== ACAT1 Uncharacterized protein in Gallus gallus ==

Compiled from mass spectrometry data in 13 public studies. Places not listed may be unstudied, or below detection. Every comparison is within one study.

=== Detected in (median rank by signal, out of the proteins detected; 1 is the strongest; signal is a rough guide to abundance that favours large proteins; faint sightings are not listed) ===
liver: rank 32 of 3300 (2 studies, 18 to 45)
midbrain: rank 140 of 5800 (1 study)
chondrogenic micromass culture: rank 200 of 5900 (1 study)
skeletal muscle: rank 95 of 1000 (1 study)
brain: rank 270 of 6300 (1 study)
bursa of Fabricius (Gallus gallus with Reticuloendotheliosis virus): rank 360 of 5600 (1 study)
DT40 cells: rank 480 of 5100 (2 studies, 310 to 660)
breast muscle: rank 210 of 840 (2 studies, 120 to 290)
embryonic fibroblasts: rank 690 of 2300 (1 study)

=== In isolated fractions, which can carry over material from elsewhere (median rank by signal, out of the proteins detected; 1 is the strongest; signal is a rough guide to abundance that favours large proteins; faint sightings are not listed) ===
pectoralis major muscle, sarcoplasmic reticulum: rank 350 of 1700 (1 study)

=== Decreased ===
chondrogenic micromass cultures from chicken embryonic limb bud chondroprogenitor cells; day 15 vs day 1 of chondrogenic culture: 3.1-fold (n=3)
chondrogenic micromass cultures from chicken embryonic limb bud chondroprogenitor cells; day 6 vs day 1 of chondrogenic culture: 3-fold (n=3)

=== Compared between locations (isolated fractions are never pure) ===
Gallus gallus embryo cells; migrasomes (trypsin) vs cell body: 2.4-fold higher (n=2)